**5578941, Methionine aminopeptidase in Aedes aegypti**

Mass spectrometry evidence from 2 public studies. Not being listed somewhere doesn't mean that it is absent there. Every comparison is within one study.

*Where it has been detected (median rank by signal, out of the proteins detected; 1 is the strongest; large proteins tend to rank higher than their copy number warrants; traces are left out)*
* Aag-2 cells: no. 230 of 1400 (1 study)
* Aag-2 cells (Aedes aegypti with Chikungunya virus): no. 250 of 1300 (1 study)
* testis (Aedes aegypti with Wolbachia pipientis): no. 1600 of 2400 (1 study)